## Escherichia coli Putative anti-FlhC(2)FlhD(4) factor YdiV (ydiV)

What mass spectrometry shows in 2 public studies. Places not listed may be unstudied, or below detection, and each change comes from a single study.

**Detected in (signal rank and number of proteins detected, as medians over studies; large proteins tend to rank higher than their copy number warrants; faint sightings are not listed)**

* biofilm | no. 1600 of 2500 (1 study)

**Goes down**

* nitroxoline-resistant mutant M1 vs wild type — Escherichia coli ATCC 25922 grown to early stationary phase in Mueller-Hinton broth — 1.6× (n=4)
* nitroxoline-resistant mutant M7 vs wild type — Escherichia coli ATCC 25922 grown to early stationary phase in Mueller-Hinton broth — 2× (n=4)